Aconitate hydratase (LOC100810088), Glycine max [I1M442]

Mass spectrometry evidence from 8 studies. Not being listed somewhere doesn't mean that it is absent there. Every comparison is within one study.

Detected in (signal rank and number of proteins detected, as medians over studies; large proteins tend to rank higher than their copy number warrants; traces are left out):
leaf: rank 170 of 4500 (2 studies, 150 to 190)
alternative protein food: rank 390 of 4300 (1 study)
root: rank 1400 of 5500 (1 study)
seed: rank 1400 of 3500 (1 study)
tofu: rank 880 of 1300 (1 study)
radicle: rank 1800 of 3100 (1 study)

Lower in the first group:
Tetranychus urticae infestation (21 days) vs not infested [leaves of soybean plants (Glycine max)]: quantified only in control 21 days (n=3)